Pv-fam-h protein (PF3D7_1001900) in Plasmodium falciparum [Q8IK17]

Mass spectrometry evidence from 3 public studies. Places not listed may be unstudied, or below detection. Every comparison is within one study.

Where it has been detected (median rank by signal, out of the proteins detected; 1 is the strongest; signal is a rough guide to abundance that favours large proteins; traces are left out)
- asexual blood stage (Plasmodium falciparum with Homo sapiens) — no. 1300 of 5900 (1 study)
- gametocytes — no. 1400 of 4700 (1 study)
- cultured cells — no. 1500 of 3800 (2 studies, 830 to 2300)